## BP2298 (Aminobutyrate aminotransferase), Bordetella pertussis

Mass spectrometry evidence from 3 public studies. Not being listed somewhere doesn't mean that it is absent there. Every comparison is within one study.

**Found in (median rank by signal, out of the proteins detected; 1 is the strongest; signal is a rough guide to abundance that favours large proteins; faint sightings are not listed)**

- cultured cells	no. 1400 of 2300 (1 study)

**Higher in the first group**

- Bordetella pertussis Tohama I cultured in Steiner-Scholte medium | hfq deletion vs wild type, both in iron-depleted medium | 7.5-fold (n=4)

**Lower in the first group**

- Bordetella pertussis Tohama I bacterial cells grown in Stainer-Scholte medium | JN1 rplN 5'-UTR mutant vs wild type | 1.5-fold (n=3)